**Toxoplasma gondii TGGT1_262710 (Ctr copper transporter family protein)**

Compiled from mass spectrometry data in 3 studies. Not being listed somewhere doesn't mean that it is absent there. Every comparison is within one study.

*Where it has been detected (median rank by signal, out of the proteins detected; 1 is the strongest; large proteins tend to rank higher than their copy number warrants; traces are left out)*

- tachyzoites: rank 1900 of 4800 (2 studies, 1500 to 2300)

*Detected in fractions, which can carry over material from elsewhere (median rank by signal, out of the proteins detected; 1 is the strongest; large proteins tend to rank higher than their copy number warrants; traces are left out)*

- tachyzoites, ectosomes: rank 44 of 230 (1 study)
- tachyzoites, exosomes: rank 95 of 320 (1 study)

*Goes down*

- iron depletion (deferoxamine) vs control [Toxoplasma gondii GT1 tachyzoites purified from infected human foreskin fibroblast cultures]: 3.6-fold (n=3)